== Chlorocebus sabaeus Spermine synthase (SMS) ==

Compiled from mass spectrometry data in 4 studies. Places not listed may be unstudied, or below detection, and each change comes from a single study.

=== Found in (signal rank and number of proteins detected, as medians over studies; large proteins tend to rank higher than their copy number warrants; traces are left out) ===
- COS-7 cells [no. 1100 of 7900 (1 study)]
- Vero E6 cells [no. 1100 of 5100 (2 studies, 910 to 1400)]
- Vero E6 cells (Chlorocebus sabaeus with Severe acute respiratory syndrome coronavirus 2) [no. 1200 of 4400 (3 studies, 1100 to 1700)]